## Foxl2 (Forkhead box protein L2), Mus musculus

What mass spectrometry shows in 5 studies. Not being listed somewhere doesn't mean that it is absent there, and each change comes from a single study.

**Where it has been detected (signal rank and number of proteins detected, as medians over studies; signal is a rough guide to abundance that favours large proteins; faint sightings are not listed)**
- ovary | no. 1800 of 6900 (2 studies, 1500 to 2000)

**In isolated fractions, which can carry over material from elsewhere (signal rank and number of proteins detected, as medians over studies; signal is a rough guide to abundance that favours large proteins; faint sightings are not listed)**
- lung, nuclear extract | no. 1400 of 7400 (1 study)

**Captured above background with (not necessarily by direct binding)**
- FOXL2 antibody pull-down vs no-antibody control, E14.5 — chromatin from ovaries of E14.5 C57BL/6 mouse embryos — quantified only in E14.5 FOXL2 (n=2)
- Foxl2 ChIP-SICAP vs no-antibody control — ovaries of adult mice, chromatin pull-downs — quantified only in Foxl2 ChIP (n=2)
- FOXL2 antibody pull-down vs no-antibody control, 8 weeks — chromatin from ovaries of 8-week-old C57BL/6 mice — quantified only in 8 wk FOXL2 (n=4)

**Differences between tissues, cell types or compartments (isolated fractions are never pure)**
- lung vs liver, ZT7 — Mus musculus nuclear extract — 12x higher (n=3)
- lung vs liver, ZT10 — Mus musculus nuclear extract — 9.9x higher (n=3)